# Pseudomonas aeruginosa PA3850 – DUF1963 domain-containing protein

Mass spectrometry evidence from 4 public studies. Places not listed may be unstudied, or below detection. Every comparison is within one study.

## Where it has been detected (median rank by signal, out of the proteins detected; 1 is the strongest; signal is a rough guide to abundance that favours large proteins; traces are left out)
- cultured cells	rank 1900 of 3400 (4 studies, 1300 to 2100)

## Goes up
- Pseudomonas aeruginosa clinical isolate LESB58 grown in cation-adjusted Mueller-Hinton broth | carbenicillin (4 h) vs untreated 4 h control | 3.2x (n=4)
- Pseudomonas aeruginosa clinical isolate LESlike1 grown in cation-adjusted Mueller-Hinton broth | carbenicillin (4 h) vs untreated 4 h control | 2.3x (n=4)